== Col16a1 (Collagen alpha-1(XVI) chain), Mus musculus ==

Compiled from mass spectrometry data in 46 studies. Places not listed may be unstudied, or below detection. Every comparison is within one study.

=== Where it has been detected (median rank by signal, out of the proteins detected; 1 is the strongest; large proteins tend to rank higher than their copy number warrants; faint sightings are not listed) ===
* tendon — no. 720 of 3000 (2 studies, 330 to 1100)
* amniotic fluid — no. 320 of 530 (1 study)
* blood plasma — no. 710 of 2400 (1 study)
* thoracic aorta — no. 1600 of 7900 (1 study)
* nucleus pulposus — no. 1200 of 4300 (1 study)
* cerebrospinal fluid — no. 890 of 1800 (1 study)
* fibroblasts — no. 2000 of 7900 (1 study)
* ascites — no. 940 of 1500 (2 studies, 680 to 1200)
* round spermatids — no. 2200 of 7000 (1 study)
* lung fibroblasts — no. 2300 of 7100 (1 study)
* NIH-3T3 cells — no. 2200 of 5300 (4 studies, 1700 to 4100)
* skin — no. 1600 of 2700 (3 studies, 960 to 2900)
* sciatic nerve — no. 3000 of 7000 (3 studies, 2200 to 4500)
* muscle-tendon junction — no. 2100 of 3400 (1 study)
* calvarial osteoblasts — no. 2700 of 4800 (1 study)
* epididymal white adipose tissue — no. 2800 of 4800 (1 study)
* testis — no. 3600 of 6400 (2 studies, 2200 to 4900)
* skin fibroblasts — no. 3700 of 5400 (1 study)
* paw skin — no. 4200 of 6900 (2 studies, 3900 to 4500)
* tenocytes — no. 4100 of 6200 (1 study)
* dorsal root ganglion — no. 5000 of 8800 (2 studies, 4400 to 5700)
* embryonic fibroblasts — no. 4500 of 6800 (7 studies, 3700 to 5600)
* cardiac outflow tract — no. 4300 of 6200 (1 study)
* lung — no. 5300 of 9100 (2 studies, 4000 to 6600)
* spermatogonia — no. 4800 of 7300 (1 study)

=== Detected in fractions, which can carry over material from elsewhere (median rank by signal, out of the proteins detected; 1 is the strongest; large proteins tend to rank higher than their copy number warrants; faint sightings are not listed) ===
* tail tendon, high salt/SDS extract — no. 58 of 530 (1 study)

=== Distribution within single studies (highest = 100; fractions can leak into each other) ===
* sciatic nerve 100, paw skin 29, dorsal root ganglion 25
* fractions of 4T1 cells: motile vesicles 100, 2800 g pellet 56, large extracellular vesicles 40, small extracellular vesicles 28, down to blebbisomes 8

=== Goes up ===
* mouse embryonic fibroblasts and early iPSC colonies during reprogramming with Yamanaka factors | CYLD-deficient vs wild-type, day 3 of reprogramming | 2.1× (n=3)
* whole lung of C57BL/6 mice | old (24 months) vs young (3 months) | quantified only in old (n=4)
* back skin of mice | old vs young | 2.2× (n=4)
* spleen of C57BL/6J mice | 8 weeks vs 4 weeks of age | 2× (n=10)
* superior mesenteric artery of 14-week-old mice | smooth muscle-specific LRP1 knockout vs wild type | quantified only in LRP1 knockout (n=4)
* tail tendon of 18-week-old female C57BL/6J mice, high-salt and SDS extract fraction | oim/oim vs wild type, C57BL/6J background | 3.4× (n=3)
* 24 h urine collections from adult LRP2(fl/fl);apoE-Cre mice | proximal tubule megalin deletion vs Cre-negative control, before cardiac arrest and CPR | 2.8× (n=2)

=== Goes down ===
* cultured dorsal root ganglion explants of adult wild-type mice | oxaliplatin (25 uM, 48 h) vs vehicle | 2.8× (n=4)
* kidney of C57BL/6J mice | 4 weeks vs 1 week of age | 1.6× (n=10)
* quiescent primary lung fibroblasts from mice, grown to confluence in culture | 450 mOsm/l medium vs 350 mOsm/l control, both at 37 °C | 1.4× (n=2)
* quiescent primary lung fibroblasts from mice, grown to confluence in culture | 32 °C vs 37 °C, both in 350 mOsm/l medium | 1.8× (n=2)
* mouse embryonic fibroblast (MEF) cells | osmotic stress (sucrose 450 mosm/L, 24 h) vs control medium, both mock transfected | quantified only in mock control (n=5)
* allograft tumors of mouse melanoma cells grown in C57BL/6 mice | Ndufs4 knockout vs non-targeting control | 1.7× (n=4)
* sorted male germ cells from mouse testis | round spermatids vs late diplotene spermatocytes | 1.5× (n=3)
* back skin of adult mice | imiquimod with vehicle gel vs vehicle gel only | 2.5× (n=6)

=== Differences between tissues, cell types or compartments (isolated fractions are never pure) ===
* extracellular vesicles from mouse 4T1 breast cancer cells | MoVes vs small EVs | 3.8× higher (n=3)
* extracellular vesicles from mouse 4T1 breast cancer cells | MoVes vs large EVs | 2.1× higher (n=3)
* Mus musculus | dorsal spinal cord vs dorsal root ganglia | quantified only in DRG (n=6)
* soleus muscle of mice, dissected into parts | tendon vs central muscle | 7.2× higher (n=4)

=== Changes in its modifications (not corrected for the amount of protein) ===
* S260 phosphorylation (Q8BLX7): mouse 3T3-L1 adipocytes differentiated in culture | dexamethasone vs untreated, both insulin-stimulated | 9.6× lower (n=4)
* S260 phosphorylation (Q8BLX7): mouse 3T3-L1 adipocytes differentiated in culture | TNF vs untreated, both insulin-stimulated | 1.7× higher (n=4)